== Slc20a2 – Sodium-dependent phosphate transporter 2, Mus musculus ==

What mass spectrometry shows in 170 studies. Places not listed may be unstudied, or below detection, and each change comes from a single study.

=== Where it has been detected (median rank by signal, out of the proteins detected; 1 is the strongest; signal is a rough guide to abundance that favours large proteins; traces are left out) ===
- circle of Willis [#1000 of 4000 (1 study)]
- muscle-tendon junction [#1200 of 3400 (1 study)]
- cerebellum [#1600 of 4500 (8 studies, middle half 1300 to 1900)]
- Hepa 1-6 cells [#2300 of 7800 (1 study)]
- thalamus [#2400 of 8800 (1 study)]
- lens fiber cells [#1400 of 2300 (1 study)]
- right ventricle [#2100 of 5000 (2 studies, 1800 to 2300)]
- spinal cord [#2200 of 5300 (2 studies, 1900 to 2400)]
- heart left ventricle [#2200 of 5000 (3 studies, 2200 to 2400)]
- ventral tegmental area [#1800 of 3200 (1 study)]
- cultured hippocampal neurons [#2100 of 4400 (1 study)]
- MH22a cells [#2600 of 6300 (1 study)]
- hypothalamus [#2700 of 6700 (4 studies, 2200 to 4100)]
- brain [#2600 of 6600 (19 studies, middle half 2400 to 3400)]
- brain endothelial cells [#2300 of 4900 (4 studies, 2100 to 3800)]
- podocytes [#2900 of 7400 (1 study)]
- left ventricle [#2300 of 4900 (3 studies, 1800 to 3500)]
- hepatocytes [#3000 of 7100 (2 studies, 2700 to 3300)]
- cultured microglia [#3000 of 7000 (1 study)]
- heart [#2500 of 4700 (14 studies, middle half 2300 to 3000)]
- cerebral cortex [#3000 of 6600 (7 studies, 2300 to 3800)]
- left atrium [#2700 of 5300 (2 studies, 1900 to 3500)]
- diaphragm [#2900 of 6100 (1 study)]
- kidney [#3400 of 8200 (2 studies, 2900 to 4000)]
- tenocytes [#3100 of 6200 (1 study)]
- tendon [#2400 of 3600 (1 study)]
- right atrium [#3000 of 5500 (2 studies, 2200 to 3800)]
- dorsal root ganglion [#3700 of 7900 (3 studies, 3100 to 5200)]
- forebrain [#3600 of 7600 (1 study)]
- astrocytes [#3500 of 6800 (2 studies, 3100 to 3900)]
- hepatoma cells [#4000 of 8600 (1 study)]
- striatum [#3900 of 7800 (3 studies, 3100 to 4500)]
- hippocampus [#3300 of 5400 (16 studies, middle half 2400 to 3600)]
- retina [#3700 of 6700 (2 studies, 3600 to 3700)]
- corpus callosum [#3000 of 4500 (1 study)]
- neural retina [#3300 of 5300 (1 study)]
- soleus muscle [#3200 of 4900 (2 studies, 3100 to 3400)]
- embryonic stem cells [#3900 of 7000 (6 studies, 2900 to 5000)]
- sciatic nerve [#4000 of 7100 (2 studies, 3700 to 4200)]
- NIH-3T3 cells [#3800 of 6200 (2 studies, 3700 to 3800)]
- liver [#3800 of 6200 (19 studies, middle half 3000 to 4200)]
- ML-1 cells [#4000 of 7000 (1 study)]
- muscle stem cells [#4000 of 6900 (1 study)]
- prefrontal cortex [#3800 of 6200 (3 studies, 3200 to 4400)]
- cortical astrocytes [#4000 of 6500 (1 study)]
- cortex [#4200 of 6700 (1 study)]
- cardiac outflow tract [#4100 of 6200 (1 study)]
- lung fibroblasts [#4500 of 7100 (1 study)]
- thoracic aorta [#4900 of 7900 (1 study)]
- testis [#5500 of 9600 (2 studies, 5100 to 5900)]
- posterior presomitic mesoderm [#4900 of 7400 (1 study)]
- lung [#5900 of 9700 (1 study)]
- embryonic fibroblasts [#5200 of 7700 (5 studies, 2600 to 5700)]

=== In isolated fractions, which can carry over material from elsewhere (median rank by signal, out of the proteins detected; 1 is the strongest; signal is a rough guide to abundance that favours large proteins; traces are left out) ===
- M1 myeloid leukemia cells, cell surface [#170 of 800 (1 study)]
- embryonic stem cells, cell surface [#210 of 1000 (1 study)]
- B16-F1 cells, extracellular vesicles [#390 of 1500 (1 study)]
- cerebellum, synaptic membranes [#740 of 3000 (1 study)]
- brain, membranes [#1000 of 4600 (1 study)]
- brain and spinal cord, myelin [#1200 of 4400 (1 study)]
- cerebral cortex, synaptoneurosomes [#2200 of 8600 (1 study)]

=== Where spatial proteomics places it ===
- plasma membrane [cortical neurons, primary neurons]

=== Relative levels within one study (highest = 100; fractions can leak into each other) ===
- brain 100, liver 52, kidney 52
- cultured microglia 100, BV-2 cells 4, microglia 1
- cerebellum 100, hippocampus 41, cerebral cortex 36
- brain 100, liver 52, kidney 35
- brain 100, heart 93, liver 56, spleen 38, down to large intestine 29
- dorsal spinal cord 100, dorsal root ganglion 62, sciatic nerve 27

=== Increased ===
- brain of C57BL/6J mice; 4 weeks vs 1 week of age: 2.3x (n=9)
- mouse embryonic fibroblasts and early iPSC colonies during reprogramming with Yamanaka factors; CYLD-deficient vs wild-type, day 4 of reprogramming: 1.6x (n=3)
- lung of adult C57BL/6J mice; bleomycin (21 days) vs PBS, in wild type: 1.3x (n=3)
- cultured primary mouse mast cells; IL-4 vs untreated: 1.8x (n=4)
- cultured primary mouse mast cells; IgE and IL-4 vs untreated: 1.6x (n=4)
- cultured primary mouse mast cells; IL-4 and IL-33 vs untreated: 1.7x (n=4)
- cultured primary mouse mast cells; IgE, IL-4 and IL-33 vs untreated: 1.6x (n=4)
- matrix vesicles isolated from extracellular matrix of MC3T3-E1 mouse osteoblast cultures; day 21 vs day 7 of osteogenic differentiation: 1.7x (n=3)

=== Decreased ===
- secreted proteins in concentrated culture supernatant of mouse 9091 pancreatic cancer cells; trametinib plus nintedanib (3 days) vs untreated: 1.9x (n=3)
- secreted proteins in concentrated culture supernatant of mouse 9091 pancreatic cancer cells; trametinib plus nintedanib (7 days) vs untreated: 2.9x (n=3)
- mouse embryonic fibroblasts and early iPSC colonies during reprogramming with Yamanaka factors; day 3 vs day 0 of reprogramming, CYLD-deficient: 1.9x (n=3)
- hearts of mice; AAV wild-type Rbm20 vs PBS, in wild-type mice: 1.5x (n=4)
- left ventricle of adult mice; high-fat diet, L-NAME and chronic hypoxia vs standard chow diet: 1.5x (n=5)
- left ventricle of adult mice; chronic hypoxia added to high-fat diet and L-NAME vs high-fat diet and L-NAME alone: 1.6x (n=5)
- whole lenses of postnatal day 1 C57BL/6J mice; K6W-Ub transgenic vs wild type, at postnatal day 1: 1.5x (n=3)
- mitochondria isolated from liver of adult C3H/HeJ mice; DEN-induced tumor vs saline-treated liver: 4.1x (n=8)
- livers of adult female mice after 24 h fasting; hepatocyte Tsc1 knockout with RagA GTP vs wild type: 1.8x (n=4)
- liver of mice; advanced NASH (fibrotic) vs normal: 1.6x (n=8)
- liver of mice; high-fat diet vs normal chow diet: 1.7x (n=8)
- right ventricle of adult mice; high-fat diet, L-NAME and chronic hypoxia vs standard chow diet: 1.6x (n=4)
- right ventricle of adult mice; chronic hypoxia vs standard chow diet (normoxia): 1.5x (n=4)

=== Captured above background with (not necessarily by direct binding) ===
- streptavidin pull-downs of biotinylated proteins from isolated cortical blood vessels of adult mice with astrocyte-specific AAV expression; astrocyte TurboID endfoot pull-down vs tdTomato control pull-down, both PBS-injected: quantified only in TurboID PBS (n=3)
- streptavidin pull-downs from mouse HT-22 hippocampal cells; BACE1-BirA (24 h biotin) vs sham-transfected control (48 h biotin): quantified only in BACE1-BirA 24 h (n=3)

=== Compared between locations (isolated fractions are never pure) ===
- Mus musculus synaptic membranes; cerebellum vs hippocampus, males: 6.4x higher (n=4)
- Mus musculus; dorsal spinal cord vs dorsal root ganglia: 1.6x higher (n=6)
- Mus musculus; kidney vs brain: 2x lower (n=2)
- Mus musculus; kidney vs brain: 2.9x lower (n=2)
- Mus musculus; liver vs brain: 1.9x lower (n=2)

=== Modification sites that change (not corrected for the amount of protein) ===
- S256 phosphorylation (Q80UP8): mouse Ba/F3 pro-B cells expressing JAK2 V617F; Ybx1 shRNA knockdown vs non-targeting shRNA: 2.1x lower (n=4)
- S256 phosphorylation (Q80UP8): brain (anterior left hemisphere) of mice; P301S (PS19) tauopathy model vs wild type: 1.8x higher (n=4)
- S256 phosphorylation (Q80UP8): liver of mice; long-acting glucagon analogue vs vehicle, chow diet: 2x higher (n=4)
- S256 and/or S259 phosphorylation (Q80UP8): mouse 3T3-L1 adipocytes differentiated in culture; dexamethasone vs untreated, both insulin-stimulated: 2.5x lower (n=4)
- S256 and/or S259 phosphorylation (Q80UP8): mouse 3T3-L1 adipocytes differentiated in culture; dexamethasone vs untreated, both unstimulated: 2.8x lower (n=4)
- S259 phosphorylation (Q80UP8): brain (anterior left hemisphere) of mice; P301S (PS19) tauopathy model vs wild type: 1.8x higher (n=4)
- S259 phosphorylation (Q80UP8): liver of mice; long-acting glucagon analogue vs vehicle, chow diet: 2.4x higher (n=4)
- S259 phosphorylation (Q80UP8): liver of mice; long-acting glucagon analogue vs vehicle, wild type on high-fat diet: 2.4x higher (n=4)
- S268 phosphorylation (Q80UP8): mouse 3T3-L1 adipocytes differentiated in culture; insulin (100 nM, 10 min) vs no insulin, in MPQ-treated cells: quantified only in MPQ insulin (n=4)
- S268 phosphorylation (Q80UP8): mouse 3T3-L1 adipocytes differentiated in culture; dexamethasone vs untreated, both insulin-stimulated: 2.1x lower (n=4)
- S268 phosphorylation (Q80UP8): mouse 3T3-L1 adipocytes differentiated in culture; antimycin A vs untreated, both insulin-stimulated: 1.6x lower (n=4)
- S268 phosphorylation (Q80UP8): mouse Ba/F3 pro-B cells expressing JAK2; EPO vs untreated, wild-type JAK2: quantified only in WT EPO (n=4)
- S268 phosphorylation (Q80UP8): mouse Ba/F3 cells expressing FLT3-ITD with the insertion in the juxtamembrane domain; quizartinib (24 h) vs untreated: 1.6x lower (n=4)
- S268 phosphorylation (Q80UP8): quiescent primary lung fibroblasts from mice, grown to confluence in culture; 450 mOsm/l medium vs 350 mOsm/l control, both at 37 °C: 1.6x lower (n=2)
- S316 phosphorylation (Q80UP8): cortex of 4-6 week-old mice; TrkC D240A;D242A knock-in vs wild type: 1.5x lower (n=4)
- S316 phosphorylation (Q80UP8): mouse NMuMG mammary epithelial cells stably expressing the indicated construct; Fgfr2 lacking exon 18 overexpression vs GFP: 2.2x higher (n=4)
- S316 phosphorylation (Q80UP8): mouse NMuMG mammary epithelial cells stably expressing the indicated construct; Fgfr2 lacking exon 18 vs full-length Fgfr2: 1.6x higher (n=4)
- S324 phosphorylation (Q80UP8): 3T3-L1 adipocytes differentiated in culture from fibroblasts; BCNU and auranofin (2 h) vs untreated, both stimulated with insulin: 2.6x higher (n=4)
- S324 phosphorylation (Q80UP8): mouse 3T3-L1 adipocytes differentiated in culture; insulin (100 nM, 10 min) vs no insulin, in dexamethasone-treated cells: quantified only in dex insulin (n=4)
- S324 phosphorylation (Q80UP8): mouse 3T3-L1 adipocytes differentiated in culture; insulin (100 nM, 10 min) vs no insulin, in MPQ-treated cells: quantified only in MPQ insulin (n=4)
- S324 phosphorylation (Q80UP8): mouse 3T3-L1 adipocytes differentiated in culture; chronic insulin vs untreated, both insulin-stimulated: 4.2x lower (n=4)
- S324 phosphorylation (Q80UP8): mouse NMuMG mammary epithelial cells stably expressing the indicated construct; Fgfr2 lacking exon 18 overexpression vs GFP: 6.3x higher (n=4)
- S324 phosphorylation (Q80UP8): mouse NMuMG mammary epithelial cells stably expressing the indicated construct; Fgfr2 lacking exon 18 vs full-length Fgfr2: quantified only in Fgfr2-dE18 (n=4)
- S324 phosphorylation (Q80UP8): mouse NMuMG mammary epithelial cells stably expressing the indicated construct; Fgfr2 lacking exon 18 fused to Bicc1 vs full-length Fgfr2 fused to Bicc1: 2.6x higher (n=3)
- S385 phosphorylation (Q80UP8): 3T3-L1 adipocytes differentiated in culture from fibroblasts; insulin stimulation vs no insulin, both untreated: 2.1x higher (n=4)
- S385 phosphorylation (Q80UP8): mouse 3T3-L1 adipocytes differentiated in culture; insulin (100 nM, 10 min) vs no insulin, in control cells: 2x higher (n=6)
- S385 phosphorylation (Q80UP8): mouse 3T3-L1 adipocytes differentiated in culture; insulin (100 nM, 10 min) vs no insulin, in MPQ-treated cells: 2.1x higher (n=4)
- S385 phosphorylation (Q80UP8): liver of adult male fasted mice with inducible hepatocyte-specific Lkb1 deletion or Cre-negative Lkb1 flox littermate controls; hepatocyte Lkb1 knockout vs wild type, fasted: quantified only in Lkb1 KO fasted (n=4)
- S385 phosphorylation (Q80UP8): mouse NMuMG mammary epithelial cells stably expressing the indicated construct; Fgfr2 lacking exon 18 overexpression vs GFP: 2x higher (n=4)
- S385 phosphorylation (Q80UP8): mouse NMuMG mammary epithelial cells stably expressing the indicated construct; Fgfr2 lacking exon 18 fused to Bicc1 vs full-length Fgfr2 fused to Bicc1: 1.6x higher (n=3)
- Y344 phosphotyrosine (Q80UP8): mouse NMuMG mammary epithelial cells stably expressing the indicated construct; Fgfr2 lacking exon 18 vs full-length Fgfr2: 2.9x higher (n=3)
- Y354 phosphorylation (Q80UP8): mouse NMuMG mammary epithelial cells stably expressing the indicated construct; Fgfr2 lacking exon 18 overexpression vs GFP: quantified only in Fgfr2-dE18 (n=4)
- Y354 phosphotyrosine (Q80UP8): mouse NMuMG mammary epithelial cells stably expressing the indicated construct; Fgfr2 lacking exon 18 vs full-length Fgfr2: 2.6x higher (n=3)
- Y354 phosphorylation (Q80UP8): mouse NMuMG mammary epithelial cells stably expressing the indicated construct; Fgfr2 lacking exon 18 fused to Bicc1 vs full-length Fgfr2 fused to Bicc1: 2.8x higher (n=3)
- Y377 phosphotyrosine (Q80UP8): mouse NMuMG mammary epithelial cells stably expressing the indicated construct; Fgfr2 lacking exon 18 vs full-length Fgfr2: 2.1x higher (n=3)
- Y386 phosphotyrosine (Q80UP8): mouse NMuMG mammary epithelial cells stably expressing the indicated construct; Fgfr2 lacking exon 18 vs full-length Fgfr2: 3.9x higher (n=3)
- Y389 phosphotyrosine (Q80UP8): mouse NMuMG mammary epithelial cells stably expressing the indicated construct; Fgfr2 lacking exon 18 vs full-length Fgfr2: quantified only in Fgfr2-dE18 (n=3)
- Y424 phosphotyrosine (Q80UP8): mouse NMuMG mammary epithelial cells stably expressing the indicated construct; Fgfr2 lacking exon 18 vs full-length Fgfr2: 1.6x higher (n=3)
- Y434 phosphotyrosine (Q80UP8): mouse NMuMG mammary epithelial cells stably expressing the indicated construct; Fgfr2 lacking exon 18 vs full-length Fgfr2: 4.1x higher (n=3)